## ZTL decoy interactors versus untransformed controls in Arabidopsis thaliana Col-0 leaves

ZEITLUPE (ZTL) is a blue-light photoreceptor with E3 ubiquitin ligase activity that controls the stability of circadian clock proteins, and GIGANTEA (GI) binds and stabilises it in the light. A FLAG-His-tagged ZTL 'decoy', which lacks ligase activity but holds on to its interactors, was pulled down with anti-FLAG beads from leaves of Col-0 plants collected 9 h after dawn in 12 h light/12 h dark. The comparison is against the same anti-FLAG procedure applied to untransformed Col-0 leaves.

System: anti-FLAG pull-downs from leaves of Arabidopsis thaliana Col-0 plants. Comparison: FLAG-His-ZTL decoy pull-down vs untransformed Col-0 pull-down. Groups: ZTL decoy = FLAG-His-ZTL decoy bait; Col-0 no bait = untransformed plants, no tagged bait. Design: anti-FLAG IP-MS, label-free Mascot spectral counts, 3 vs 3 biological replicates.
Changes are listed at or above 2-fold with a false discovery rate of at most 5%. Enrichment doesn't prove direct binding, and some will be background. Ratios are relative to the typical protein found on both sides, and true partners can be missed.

Of 1943 proteins compared, 5 were enriched.

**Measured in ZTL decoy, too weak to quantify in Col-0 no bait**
ADO1 (Adagio protein 1) [Q94BT6]: 3/3 replicates; ESP (N-(sulfonatooxy)alkenimidothioic acid sulfate-lyase (epithionitrile-forming)) [Q8RY71]: 3/3 replicates; GI (Protein GIGANTEA) [Q9SQI2]: 3/3 replicates; PAD2 (Proteasome subunit alpha type-7-B) [O24616]: 3/3 replicates; RPN8B (26S proteasome non-ATPase regulatory subunit 7 homolog B) [Q9C774]: 3/3 replicates.

ADO1 is an alternative name for ZTL, so the top rows include the bait itself together with GIGANTEA, its established partner in the light. Proteasome components (PAD2, RPN8B) also co-purify with the ligase-dead ZTL.